Mzt2 – Mitotic-spindle organizing protein 2 in Mus musculus

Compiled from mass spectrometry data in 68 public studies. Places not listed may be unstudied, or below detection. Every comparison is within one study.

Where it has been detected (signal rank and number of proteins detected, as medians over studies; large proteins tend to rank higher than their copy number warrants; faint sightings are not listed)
• C2C12 myotubes; no. 1700 of 3600 (1 study)
• γδT17 cells; no. 2300 of 6100 (1 study)
• spinal cord stem cell cultures; no. 2700 of 7700 (1 study)
• CGR8 cells; no. 2900 of 6000 (1 study)
• granulosa cells; no. 2200 of 3200 (1 study)
• hepatoma cells; no. 3600 of 8600 (1 study)
• embryonic stem cells; no. 3200 of 6200 (4 studies, 1200 to 4800)
• cancer-associated fibroblasts; no. 3000 of 5500 (1 study)
• MutuDC cells; no. 3400 of 6400 (1 study)
• dentate gyrus; no. 2900 of 4700 (1 study)
• glomerulus; no. 3500 of 6200 (2 studies, 2900 to 4000)
• CD8+ T cells; no. 3600 of 6600 (7 studies, 2500 to 3800)
• striatum; no. 3100 of 4700 (1 study)
• BV-2 cells; no. 4100 of 8100 (1 study)
• immortalized bone marrow-derived macrophages; no. 3600 of 6300 (1 study)
• RAW264.7 cells; no. 3600 of 6200 (1 study)
• NIH-3T3 cells; no. 3800 of 6800 (1 study)
• spleen; no. 4200 of 8300 (2 studies, 3300 to 5100)
• CD4+ T cells; no. 3600 of 6100 (3 studies, 3400 to 5300)
• hypothalamus; no. 4000 of 7100 (3 studies, 3100 to 4300)
• Hepa 1-6 cells; no. 3800 of 6100 (2 studies, 2700 to 4900)
• pancreatic cancer cells; no. 4100 of 7100 (1 study)
• neocortex; no. 3600 of 5100 (1 study)
• head; no. 3900 of 5800 (1 study)
• peritoneal macrophages; no. 4300 of 6800 (1 study)
• neuroblastoma tumor; no. 4800 of 8200 (2 studies, 4200 to 5300)
• embryo; no. 4000 of 5700 (1 study)
• cortex; no. 4300 of 6700 (1 study)
• cytotoxic T cells; no. 4300 of 6800 (3 studies, 4300 to 4400)
• hippocampus; no. 4500 of 7300 (3 studies, 3100 to 4600)
• embryonic fibroblasts; no. 4400 of 6900 (7 studies, 2800 to 5000)
• J774A.1 cells; no. 4100 of 5900 (1 study)
• microglia; no. 4400 of 6700 (2 studies, 4200 to 4700)
• brain; no. 4800 of 7500 (7 studies, 2300 to 7000)
• spermatocytes; no. 4700 of 7000 (1 study)
• pluripotent stem cells; no. 4800 of 7000 (1 study)

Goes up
• intestinal epithelial cells isolated from the colon of mice; wild-type Citrobacter rodentium infection vs uninfected: 1.6× (n=2)
• cultured primary mouse mast cells; IgE and IL-4 vs untreated: 1.6× (n=4)
• cultured primary mouse mast cells; IgE and IL-33 vs untreated: 1.7× (n=4)
• cultured primary mouse mast cells; IL-4 and IL-33 vs untreated: 2.1× (n=4)
• cultured primary mouse mast cells; IgE, IL-4 and IL-33 vs untreated: 1.7× (n=4)

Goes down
• primary B cells from mouse lymph nodes; activated vs naive: 2.1× (n=3)
• CD19+ B cells sorted from lymph nodes of adult C57BL/6 mice; LPS and IL-4 (24 h) vs naive: 2.2× (n=3)
• B cells purified from lymph nodes of adult C57BL/6 mice; anti-CD40 (40 h) vs naive: 1.6× (n=3)
• B cells purified from lymph nodes of adult C57BL/6 mice; anti-CD40 + IL-4 (40 h) vs naive: 2× (n=3)
• B cells purified from lymph nodes of adult C57BL/6 mice; anti-IgM (40 h) vs naive: 1.7× (n=3)
• B cells purified from lymph nodes of adult C57BL/6 mice; anti-IgM + anti-CD40 (40 h) vs naive: 1.6× (n=3)
• B cells purified from lymph nodes of adult C57BL/6 mice; anti-IgM + IL-4 (40 h) vs naive: 1.6× (n=3)
• kidney of C57BL/6J mice; 4 weeks vs 1 week of age: 2× (n=10)
• phagosomes isolated from RAW264.7 mouse macrophages; IFN-γ activation vs resting: quantified only in resting (n=3)

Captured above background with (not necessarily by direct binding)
• anti-AP-2α pull-downs from embryonic mouse telencephalon (cortex) lysates vs anti-IgG pull-downs from embryonic mouse telencephalon (cortex) lysates; AP-2α pull-down vs control IgG: quantified only in AP-2α pull-down (n=5)

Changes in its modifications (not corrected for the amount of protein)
• S122 phosphorylation (Q9CQ25): mouse 3T3-L1 adipocytes differentiated in culture; chronic insulin vs untreated, both insulin-stimulated: 2.8× higher (n=4)